Title: ttr-6 (TransThyretin-Related family domain) in Caenorhabditis elegans

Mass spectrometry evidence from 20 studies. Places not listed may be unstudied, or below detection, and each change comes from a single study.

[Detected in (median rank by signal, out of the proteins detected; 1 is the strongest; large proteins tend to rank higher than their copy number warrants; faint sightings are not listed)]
- dauer larva — no. 720 of 3100 (1 study)
- whole body — no. 1000 of 4900 (4 studies, 750 to 1200)
- embryo — no. 660 of 1900 (1 study)
- whole organism — no. 1200 of 3800 (5 studies, 510 to 1400)
- whole animal — no. 1600 of 4300 (3 studies, 1300 to 1700)
- young adult — no. 2000 of 5200 (2 studies, 1900 to 2100)
- adult worm — no. 1300 of 2100 (1 study)
- intestine — no. 1400 of 2100 (1 study)
- gonad — no. 1500 of 2500 (1 study)

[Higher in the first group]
- adult day 10 vs adult day 1 [single whole adult Caenorhabditis elegans worms]: 47× (n=10)
- adult day 5 vs adult day 1 [single whole adult Caenorhabditis elegans worms]: 26× (n=11)
- UV-B (60 mJ/cm2, 6 h) vs mock treatment [whole L1 larvae of Caenorhabditis elegans (wild type N2)]: 2.2× (n=5)
- UV-B (60 mJ/cm2, 6 h) vs mock treatment [whole L1 larvae of Caenorhabditis elegans lin-52(n771) mutants]: 2.1× (n=5)
- day 6 vs day 0, wild type [insoluble protein aggregates from Caenorhabditis elegans]: 5.8× (n=3)
- day 5 vs day 1 of adulthood, wild type [whole adult C. elegans worms]: 1.9× (n=4)
- day 15 vs day 1 of adulthood, wild type [whole adult C. elegans worms]: 6.3× (n=4)

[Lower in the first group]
- mobility class C vs mobility class A [single whole aged Caenorhabditis elegans worms]: 2.6× (n=10)
- mobility class C vs mobility class B [single whole aged Caenorhabditis elegans worms]: 2.6× (n=10)
- L3 larvae (exiting dauer) vs dauer larvae [whole daf-2(e1370) mutant Caenorhabditis elegans larvae]: 17× (n=3)